# N-Caffeoylputrescine

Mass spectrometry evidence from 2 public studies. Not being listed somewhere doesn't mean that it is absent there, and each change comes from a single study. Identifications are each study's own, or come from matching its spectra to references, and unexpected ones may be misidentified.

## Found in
• mother bulb (Corydalis yanhusuo)  1 study
• son bulb (Corydalis yanhusuo)  1 study
• leaf (Oryza sativa)  1 study

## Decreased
• maturity period vs expansion period, in mother bulbs of field-grown Corydalis yanhusuo: 2.4x (n=3)